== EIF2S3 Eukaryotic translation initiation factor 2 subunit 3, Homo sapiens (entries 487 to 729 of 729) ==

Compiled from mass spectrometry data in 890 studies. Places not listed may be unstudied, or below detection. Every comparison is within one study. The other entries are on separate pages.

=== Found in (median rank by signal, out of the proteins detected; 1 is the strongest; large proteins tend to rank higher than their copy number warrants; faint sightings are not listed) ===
  placenta  #930 of 2500 (1 study)
  epidermal keratinocytes  #1100 of 3400 (2 studies, 1000 to 1100)
  SK-BR-3 cells  #1400 of 5700 (2 studies, 960 to 1800)
  kidney organoids  #1100 of 3500 (1 study)
  pancreatic stroma  #850 of 2000 (1 study)
  nasal mucosa  #1200 of 4000 (1 study)
  bile  #860 of 2000 (2 studies, 600 to 1100)
  colorectal adenoma  #1400 of 5200 (2 studies, 1300 to 1400)
  Purkinje cells  #1100 of 3400 (1 study)
  middle temporal gyrus  #1100 of 3200 (1 study)
  cardiac organoids  #1100 of 3400 (1 study)
  sensorimotor cortex  #1100 of 3200 (1 study)
  cerebral cortex  #1500 of 6100 (2 studies, 1400 to 1600)
  tear fluid  #1100 of 3000 (5 studies, 590 to 1700)
  interventricular septum  #1500 of 5400 (1 study)
  brainstem  #1300 of 4000 (1 study)
  urinary bladder  #1400 of 4600 (1 study)
  heart  #1400 of 4300 (2 studies, 290 to 2500)
  ovary  #1300 of 3600 (2 studies, 1100 to 1400)
  HCT-15 cells  #1600 of 5900 (2 studies, 560 to 2700)
  gastric tumor tissue  #830 of 1500 (1 study)
  hippocampus  #1400 of 4200 (3 studies, 1400 to 2500)
  alveoli  #820 of 1400 (1 study)
  tonsil  #1000 of 2200 (1 study)
  left ventricle  #1700 of 6200 (3 studies, 1700 to 2200)
  seminal vesicle  #960 of 1800 (1 study)
  white matter  #1700 of 5200 (2 studies, 1200 to 2100)
  iPSC-derived astrocytes  #1900 of 6800 (2 studies, 1200 to 2700)
  uterine fluid  #1200 of 2400 (1 study)
  lymph node  #1100 of 2000 (1 study)
  iPSC-derived neural stem cells (Homo sapiens with Zika virus)  #970 of 1500 (1 study)
  dentate gyrus  #1800 of 4900 (1 study)
  skeletal muscle  #1300 of 2400 (10 studies, middle half 1100 to 1400)
  perirhinal cortex  #1800 of 4900 (1 study)
  oocytes  #1100 of 1900 (1 study)
  type 2 skeletal muscle fibers  #1100 of 1900 (1 study)
  olfactory bulb  #1500 of 3300 (1 study)
  infected red blood cells (Plasmodium falciparum with Homo sapiens)  #1100 of 1900 (1 study)
  kidney  #1500 of 3200 (2 studies)
  frontal cortex  #1700 of 3900 (4 studies, 1300 to 2300)
  type 1 skeletal muscle fibers  #1200 of 1900 (1 study)
  gastric tumor tissue immune cells  #1100 of 1600 (1 study)
  cerebellum  #1700 of 3700 (3 studies, 1500 to 2200)
  temporal cortex  #2100 of 4800 (2 studies, 1900 to 2200)
  motor cortex  #1600 of 3000 (1 study)
  anus  #1500 of 2600 (1 study)
  occipital cortex  #1900 of 3800 (1 study)
  mitral valve  #1700 of 3000 (1 study)
  trigeminal ganglion  #1500 of 2300 (1 study)
  carotid artery  #1500 of 2200 (1 study)
  left ventricle myocardium  #1700 of 2800 (1 study)
  CA1 region of hippocampus  #2500 of 5300 (1 study)
  temporal lobe  #2100 of 3800 (1 study)
  soleus muscle  #2200 of 3600 (1 study)
  parietal cortex  #2200 of 3700 (1 study)
  heart left ventricle  #2800 of 5600 (2 studies, 1300 to 4300)
  entorhinal cortex  #3000 of 4800 (1 study)
  mammary xenograft tumor (Homo sapiens with Mus musculus)  #4800 of 8100 (1 study)

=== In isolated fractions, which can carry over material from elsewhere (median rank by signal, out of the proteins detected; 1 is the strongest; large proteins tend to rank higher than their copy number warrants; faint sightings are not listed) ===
  fibroblasts, organelles (Homo sapiens with Murine respirovirus)  #260 of 6700 (1 study)
  fibroblasts, organelles  #260 of 6700 (1 study)
  NCI-H358 cells in decellularized lung scaffold, extracellular matrix extract (Homo sapiens with Rattus norvegicus)  #180 of 3000 (1 study)
  U937 cells, culture medium  #160 of 2100 (1 study)
  K562 cells, NP-40-soluble fraction  #270 of 5400 (1 study)
  HAP1 cells, nucleus  #180 of 2400 (1 study)
  PC-3 cells, extracellular vesicles  #220 of 3600 (1 study)
  C-33 A cells, cytoplasm  #180 of 2300 (1 study)
  HEK293F cells, cytoplasm  #290 of 5700 (1 study)
  DiFi cells, extracellular nanoparticles  #160 of 1300 (1 study)
  brain microvascular endothelial cells, extracellular vesicles  #230 of 2200 (2 studies, 180 to 270)
  BLaER1 cells, chromatin  #350 of 4800 (1 study)
  HCT116 cells, nucleus  #250 of 2500 (2 studies, 230 to 270)
  HIPEC cells, extracellular vesicles (Homo sapiens with Human betaherpesvirus 5)  #250 of 2300 (1 study)
  HD-MB03 cells, nucleus  #250 of 2200 (1 study)
  pancreatic cancer cell lines, culture medium  #350 of 4100 (1 study)
  J82 cells, extracellular matrix  #110 of 430 (1 study)
  HEK293 cells, culture medium  #280 of 2500 (1 study)
  engineered vascular tissue, ECM-enriched extract (guanidine)  #500 of 7800 (1 study)
  primary NK cells, extracellular vesicles  #240 of 1700 (1 study)
  MT-2 cells, culture medium (Homo sapiens with human T-lymphotropic virus 1)  #170 of 830 (1 study)
  kidney organoids, cellular fraction  #380 of 4100 (1 study)
  H1703 cells, culture medium  #200 of 1100 (1 study)
  HIPEC cells, extracellular vesicles  #290 of 2200 (1 study)
  Expi293F cells, extracellular vesicles  #330 of 2900 (1 study)
  HEK293 cells, polysome fractions 9-10  #340 of 2900 (1 study)
  lung cancer cell lines, culture medium  #410 of 4100 (1 study)
  SiHa cells, cytoplasm  #310 of 2200 (1 study)
  keratinocytes, integrin adhesion complexes  #260 of 1500 (1 study)
  pancreatic stellate cells, culture medium  #320 of 2100 (1 study)
  MCF7 cells, extracellular vesicles  #350 of 2600 (1 study)
  LNCaP cells, extracellular vesicles  #440 of 3800 (1 study)
  T128 cells, cell surface  #390 of 2800 (1 study)
  Huh7 cells, cytoplasm  #570 of 5700 (1 study)
  colorectal cancer cell lines, culture medium  #490 of 4100 (1 study)
  PC-3 cells, membranes  #520 of 4600 (1 study)
  vascular smooth muscle cells, extracellular vesicles  #480 of 3900 (1 study)
  A549 cells, culture medium  #420 of 2900 (2 studies, 220 to 610)
  metastatic melanoma tissue, extracellular vesicles  #610 of 6000 (1 study)
  Jurkat cells, extracellular vesicles  #320 of 1600 (1 study)
  H1975 cells, culture medium  #280 of 1200 (1 study)
  engineered vascular tissue, soluble extract  #740 of 8100 (1 study)
  16HBE14o- cells, extracellular vesicles  #240 of 830 (1 study)
  iPSC-derived cortical neurons, insoluble fraction  #480 of 3200 (1 study)
  cancer-associated fibroblasts, culture medium  #550 of 4100 (1 study)
  K562 cells, lysosomes  #520 of 3700 (1 study)
  glioblastoma cells, mitochondria-associated membranes  #740 of 7500 (1 study)
  kidney organoids, extracellular matrix  #510 of 3500 (1 study)
  H522 cells, culture medium  #310 of 1300 (1 study)
  H2228 cells, culture medium  #320 of 1300 (1 study)
  HEK293 cells, polysome fractions 11-20  #420 of 2300 (1 study)
  BxPC-3 cells, extracellular vesicles (Homo sapiens with Rattus norvegicus)  #270 of 960 (1 study)
  breast fibroblasts, extracellular vesicles  #380 of 1900 (1 study)
  fibroblasts, cytosol  #690 of 6100 (1 study)
  fibroblasts, cytosol (Homo sapiens with Murine respirovirus)  #680 of 5900 (1 study)
  HEK293T cells, microsomes  #710 of 6400 (1 study)
  virions (Human betaherpesvirus 5 with Homo sapiens)  #470 of 2800 (1 study)
  NCI-H358 tumoroids, extracellular matrix extract  #450 of 2500 (1 study)
  iPSC-derived cardiac fibroblast matrix, decellularized extracellular matrix  #680 of 5700 (1 study)
  HL-60 cells, nucleus  #330 of 1300 (1 study)
  HCT116 cells, membranes  #510 of 3100 (2 studies, 460 to 560)
  A549 cells, early endosomes (Homo sapiens with Influenza A virus)  #810 of 7400 (1 study)
  HEK293 cells, chromatin  #640 of 4500 (1 study)
  foreskin fibroblasts, cytoplasm  #750 of 5900 (1 study)
  HCT116 cells, cytoplasm  #550 of 3000 (2 studies, 220 to 870)
  breast cancer cell lines, culture medium  #390 of 1500 (1 study)
  HEK293T cells, culture medium  #410 of 1600 (1 study)
  Ewing sarcoma xenograft tumors, plasma membrane (Homo sapiens with Mus musculus)  #460 of 1800 (1 study)
  NCCIT cells, membranes  #620 of 3400 (1 study)
  AGS cells, extracellular vesicles (Homo sapiens with Helicobacter pylori)  #430 of 1600 (1 study)
  HBEC34-KT cells, culture medium  #810 of 5000 (1 study)
  blood plasma, depleted of abundant proteins  #680 of 3500 (2 studies, 470 to 890)
  fibroblasts, nucleus  #930 of 6600 (1 study)
  pancreatic cancer cell lines, cell surface  #700 of 3600 (1 study)
  myotubes, culture medium  #580 of 2500 (1 study)
  K562 cells, lysosomal insoluble fraction  #710 of 3600 (1 study)
  angular gyrus, sarkosyl-insoluble fraction  #1000 of 7500 (1 study)
  fibroblasts, nucleus (Homo sapiens with Murine respirovirus)  #970 of 6600 (1 study)
  PANC-1 cells, extracellular vesicles  #610 of 2500 (1 study)
  IMR-90 cells, insoluble fraction  #1100 of 7300 (1 study)
  RPE1 cells, chromatin  #900 of 4600 (1 study)
  MDA-MB-231 cells, culture medium  #660 of 2500 (2 studies, 580 to 750)
  RPE1 cells, DNA-protein cross-links  #630 of 2200 (1 study)
  pancreatic cancer cell lines, nucleus  #720 of 2800 (1 study)
  DOK cells, migrasomes  #670 of 2300 (1 study)
  A549 cells, late endosomes (Homo sapiens with Influenza A virus)  #1200 of 7200 (1 study)
  HEK293F cells, nucleus  #1000 of 5100 (1 study)
  fetal cortex cerebroids, cellular CHAPS-soluble fraction  #770 of 2700 (1 study)
  Huh7 cells, nucleus  #1000 of 4200 (1 study)
  IMR-90 cells, soluble fraction  #1500 of 7100 (1 study)
  bronchial epithelial cells, mucus  #1100 of 4000 (1 study)
  neuroblastoma xenograft, plasma membrane  #1200 of 4300 (1 study)
  nasal epithelial cells, mucus  #1200 of 4000 (1 study)

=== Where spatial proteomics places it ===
  nucleus (UniProt gives cytoplasm and cytosol)  U2OS cells, NCI-H1975 cells, THP-1 cells, CFBE41o- cells

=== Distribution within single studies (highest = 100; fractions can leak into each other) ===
  HCT116 cells 100, RPE1 cells 70, HEK293T cells 61, U2OS cells 54
  PLC/PRF/5 cells 100, SNU-182 cells 83, HLE cells 72, HLF cells 70, down to Huh7 cells 49
  PLC/PRF/5 cells 100, SNU-182 cells 83, HLE cells 72, PH5CM-LTb1 cells 72, down to HepG2 cells 49
  JHOC-5 cells 100, NIH:OVCAR-3 cells 87, OVSAHO cells 85, ES-2 cells 83, down to IGROV1 cells 50
  fractions of HEK293T cells: whole 100, microsomes 76, SEC61b-positive ER membrane vesicles 44

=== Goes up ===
  human A549 lung carcinoma cells (lysate); actinomycin D + nutlin-3a vs untreated: 1.8-fold (n=3)
  primary B cells isolated from human peripheral blood and cultured; EBV infection (2 days) vs uninfected: 1.6-fold (n=3)
  primary B cells isolated from human peripheral blood and cultured; EBV infection (4 days) vs uninfected: 1.8-fold (n=3)
  primary B cells isolated from human peripheral blood and cultured; EBV infection (7 days) vs uninfected: 1.6-fold (n=3)
  primary B cells isolated from human peripheral blood and cultured; EBV infection (14 days) vs uninfected: 1.6-fold (n=3)
  primary B cells isolated from human peripheral blood and cultured; EBV infection (28 days) vs uninfected: 1.5-fold (n=3)
  human Calu-3 cells; SARS-CoV-2 infection (24 h) vs mock: 1.4-fold (n=3)
  extracellular vesicles isolated from the interstitium of human colon tissue; colon tumour vs non-tumour mucosa: 1.5-fold (n=10)
  esophageal epithelial biopsies from adults; eosinophilic esophagitis vs healthy control: 1.5-fold (n=10)
  human HEK293T cells; MG132 vs DMSO in cysteine-free medium: 2.7-fold (n=4)
  human HEK293T cells; MLN4924 vs DMSO in cysteine-free medium: 1.6-fold (n=4)
  day-12 induced neurons derived from human H9 embryonic stem cells; FAM134A/B/C, TEX264 and CCPG1 quintuple knockout vs wild type: 1.6-fold (n=3)
  day-12 induced neurons derived from human H9 embryonic stem cells; CCPG1 loss added to FAM134A/B/C and TEX264 quadruple knockout (quintuple vs quadruple knockout): 1.3-fold (n=3)
  infrarenal abdominal aorta tissue from human adults; aneurysm tissue without thrombus vs control aorta: 1.6-fold (n=5)
  human K029A melanoma cells; chronic BRAF-inhibitor resistant vs parental, both DMSO-treated: 1.3-fold (n=3)
  human K562 chronic myeloid leukemia cells and their imatinib-resistant derivative ImR; imatinib-resistant ImR vs parental K562, both drug-free: 1.6-fold (n=4)
  surgically resected lung tissue from lung adenocarcinoma patients; lung adenocarcinoma vs matched adjacent normal lung: 2-fold (n=22)
  human MDA-MB-231 breast cancer cells; palbociclib (7 days) vs DMSO, serum-free medium for the last 24 h: 1.3-fold (n=3)
  serum-free culture medium of human MDA-MB-231 breast cancer cells; palbociclib (7 days) vs DMSO: 1.7-fold (n=3)
  laser-microdissected cells from formalin-fixed prostate tissue of a patient with signet ring cell carcinoma; signet ring carcinoma cells vs non-cancerous epithelial cells: 1.6-fold (n=3)
  full-thickness skin biopsies from leg wounds of healthy older adults; 7 days after wounding vs 1 day after wounding: 1.5-fold (n=14)

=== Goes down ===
  human 22Rv1 prostate cancer cells vs human RWPE-1 benign prostate epithelial cells; 22Rv1 prostate cancer cells vs benign RWPE-1 cells, both in MEM: 1.7-fold (n=3)
  chronically stimulated human primary CD8+ T cells expanded in culture; TWS119 (7 µmol/L) vs DMSO: 1.9-fold (n=3)
  human neocortex-derived neuroepithelial stem cell cultures; 120 days of differentiation vs undifferentiated stem cells: 1.7-fold (n=2)
  conditioned medium of human DiFi colorectal cancer cells; 3D bioreactor vs 2D plate culture, exomeres: 4-fold (n=3)
  conditioned medium of human DiFi colorectal cancer cells; 3D bioreactor vs 2D plate culture, supermeres: 20-fold (n=3)
  microdissected parenchymal regions of pancreas from pancreatic ductal adenocarcinoma patients; neoplastic parenchyma vs histologically healthy acinar parenchyma: 1.6-fold (n=9)
  human induced pluripotent stem cells undergoing hepatogenic differentiation; day 12 of hepatogenic differentiation vs day 0 undifferentiated: 2-fold (n=4)
  human induced pluripotent stem cells undergoing hepatogenic differentiation; day 12 of HC3X differentiation vs day 0 undifferentiated: 2.2-fold (n=4)
  human induced pluripotent stem cells undergoing hepatogenic differentiation; day 20 of HC3X differentiation vs day 0 undifferentiated: 2.3-fold (n=4)
  human HFFF-TERT fibroblasts; MG132 (from 2 h after infection) vs no MG132, in vaccinia virus infection at 12 h: 1.3-fold (n=3)
  human HT-29 colorectal adenocarcinoma cells; 25 µM mitragynine (24 h) vs DMSO vehicle: 2.2-fold (n=5)
  human HT-29 colorectal adenocarcinoma cells; 50 µM mitragynine (24 h) vs DMSO vehicle: 2.2-fold (n=5)
  human hiPSC-derived Ngn2-induced neurons vs human hiPSCs; Ngn2-induced neurons (18 days) vs hiPSCs: 3-fold (n=2)
  H9 human embryonic stem cells differentiating into induced neurons by NGN2 induction; day 1 vs day 0 of neuronal differentiation: 1.6-fold (n=2)
  H9 human embryonic stem cells differentiating into induced neurons by NGN2 induction; day 2 vs day 0 of neuronal differentiation: 2.2-fold (n=2)
  H9 human embryonic stem cells differentiating into induced neurons by NGN2 induction; day 4 vs day 0 of neuronal differentiation: 2.3-fold (n=2)
  H9 human embryonic stem cells differentiating into induced neurons by NGN2 induction; day 6 vs day 0 of neuronal differentiation: 2.1-fold (n=2); this study has 3 more such comparisons
  human iPSC-derived NGN2-induced glial-free excitatory neurons (igNeurons) differentiated from iPSCs; 9 days of differentiation vs undifferentiated iPSCs: 2.8-fold (n=3)
  human iPSC-derived NGN2-induced glial-free excitatory neurons (igNeurons) differentiated from iPSCs; day 40 neurons vs undifferentiated iPSCs: 4.1-fold (n=3)
  human iPSC-derived cells carrying doxycycline-inducible NGN2, cultured feeder-free; day 14 of neuronal induction vs undifferentiated iPSCs: 1.6-fold (n=3)
  human KOLF2.1J iPSCs differentiated into neurons in culture; day 7 of neuronal differentiation vs undifferentiated iPSCs: 1.5-fold (n=5)
  human KOLF2.1J iPSCs differentiated into neurons in culture; day 10 of neuronal differentiation vs undifferentiated iPSCs: 1.8-fold (n=5)
  human KOLF2.1J iPSCs differentiated into neurons in culture; day 14 of neuronal differentiation vs undifferentiated iPSCs: 2.1-fold (n=5)
  human KOLF2.1J iPSCs differentiated into neurons in culture; day 21 of neuronal differentiation vs undifferentiated iPSCs: 2.1-fold (n=5)
  human KOLF2.1J iPSCs differentiated into neurons in culture; day 28 of neuronal differentiation vs undifferentiated iPSCs: 1.9-fold (n=5)
  human Ff-I01 iPSCs differentiated into hepatocyte-like cells in 2D culture; day 7 of differentiation vs day 0 iPSCs: 1.5-fold (n=3)
  human Ff-I01 iPSCs differentiated into hepatocyte-like cells in 2D culture; day 11 of differentiation vs day 0 iPSCs: 1.6-fold (n=3)
  human Ff-I01 iPSCs differentiated into hepatocyte-like cells in 2D culture; day 13 of differentiation vs day 0 iPSCs: 1.8-fold (n=3)
  human Ff-I01 iPSCs differentiated into hepatocyte-like cells in 2D culture; day 17 of differentiation vs day 0 iPSCs: 1.5-fold (n=2)
  immortalized human KM155C25 skeletal muscle satellite cells; differentiation day 3 (72 h) vs proliferating myoblasts (day -1): 1.3-fold (n=3)
  immortalized human KM155C25 skeletal muscle satellite cells; differentiation day 4 (96 h) vs proliferating myoblasts (day -1): 1.3-fold (n=3)
  human LUHMES cells differentiated towards neurons in culture; day 15 of differentiation vs day 0, wild type: 2.2-fold (n=3)
  human MDA-MB-231 triple-negative breast cancer cells; radioresistant vs parental (radiosensitive): 1.6-fold (n=3)
  human ReNcell neural stem cells differentiated into neurons; day 3 vs day 0 of neuronal induction, 2D culture: 1.4-fold (n=2)
  human ReNcell neural stem cells differentiated into neurons; day 8 vs day 0 of neuronal induction, 2D culture: 1.6-fold (n=2)
  human ReNcell neural stem cells differentiated into neurons; day 18 vs day 0 of neuronal induction, 2D culture: 1.5-fold (n=2)
  human ReNcell neural stem cells differentiated into neurons; day 8 vs day 0 of neuronal induction, 3D culture: 1.3-fold (n=2)
  human SH-SY5Y neuroblastoma cells; differentiated vs undifferentiated, wild type: 1.8-fold (n=3)
  human SH-SY5Y neuroblastoma cells infected with Trypanosoma cruzi; ST8Sia2 siRNA silencing vs transfection reagent alone, both infected with T. cruzi: 1.7-fold (n=3)

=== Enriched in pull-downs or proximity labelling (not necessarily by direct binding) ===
  lncRNA RAP-MS pull-downs from human foreskin fibroblasts lytically infected with HCMV Toledo; RNA4.9 sense probe vs antisense probe: quantified only in RNA4.9 sense (n=2)
  Strep-tag pull-downs from human HEK293 cells; One-STrEP-LGP2 pull-down vs One-STrEP-Cherry pull-down: 2.1-fold (n=3)
  StrepTactin pull-downs from human HEK293 Flp-In T-REx cells; wild-type FUBI-eS30-StHA pull-down vs HASt-GFP pull-down: quantified only in FUBI-eS30 WT (n=3)
  StrepTactin pull-downs from human HEK293 Flp-In T-REx cells; G73,74A FUBI-eS30-StHA pull-down vs HASt-GFP pull-down: quantified only in G73,74A mutant (n=3)
  StrepTactin pull-downs from human HEK293 Flp-In T-REx cells; G74V FUBI-eS30-StHA pull-down vs HASt-GFP pull-down: quantified only in G74V mutant (n=3)
  pull-downs with recombinant AMP-Rlig1 from lysates of human HEK293 Rlig1-knockout cells vs pull-downs with beads alone from lysates of human HEK293 Rlig1-knockout cells; AMP-Rlig1 pull-down vs bead control, menadione-treated cells: 3.6-fold (n=3)
  anti-GFP chromatin pull-downs from human HEK293T cells with doxycycline-induced GFP-tagged protein; ZBTB7A-GFP pull-down vs GFP alone: quantified only in ZBTB7A-GFP (n=2)
  RNA pull-downs from differentiated primary human skeletal muscle myotubes; TMEM9B-AS1 RNA pull-down vs negative control RNA pull-down: 17-fold (n=3)
  anti-EVI1 RIME pull-downs from human UCSD/AML1 cells; EVI1 pull-down vs IgG control: quantified only in EVI1 pull-down (n=2)

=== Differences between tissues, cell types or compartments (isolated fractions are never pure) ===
  Homo sapiens CD4+ T cells; nucleus vs cytosol, resting cells: 2.1-fold lower (n=3)
  Homo sapiens CD4+ T cells; membrane/organelle fraction vs cytosol, resting cells: 2.3-fold lower (n=3)
  conditioned medium of human DiFi colorectal cancer cells; supermeres vs extracellular vesicle pellet, 3D culture: 17-fold lower (n=3)
  Homo sapiens foreskin fibroblasts; nuclear vs cytoplasmic fraction, mock-infected: 2.4-fold lower (n=3)
  Homo sapiens HEK293F cells; nuclear fraction vs cytoplasmic fraction: 3.6-fold lower (n=4)
  Homo sapiens; KURAMOCHI vs OVSAHO cells: 1.6-fold lower (n=6)
  Homo sapiens; KURAMOCHI vs NIHOVCAR3 cells: 1.7-fold lower (n=6)
  human neural stem cells; nucleus vs whole cell input: 1.7-fold higher (n=4)
  human neural stem cells; nucleus vs cytosol: 1.8-fold higher (n=4)
  Homo sapiens; islets vs exocrine tissue, non-pregnant: 2.1-fold lower (n=6)
  Homo sapiens; PC3 vs 22RV1 cells, both vehicle controls in full medium: 6.3-fold higher (n=2)
  human SW480 colorectal cancer cells; small extracellular vesicles vs cell lysate: 1.7-fold lower (n=3)
  human SW480 colorectal cancer cells; large extracellular vesicles vs cell lysate: 1.5-fold lower (n=3)
  human SW480 colorectal cancer cells; small membrane-bound remnants vs cell lysate: 2.1-fold higher (n=3)
  human SW620 colorectal cancer cells; small extracellular vesicles vs cell lysate: 5.9-fold lower (n=3)
  human SW620 colorectal cancer cells; large extracellular vesicles vs cell lysate: 3.7-fold lower (n=3)

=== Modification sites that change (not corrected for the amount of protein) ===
  K87 acetylation (P41091): human HAP1 cells; HDAC3 knockout with catalytically inactive HDAC3 vs wild type: 1.4-fold lower (n=3)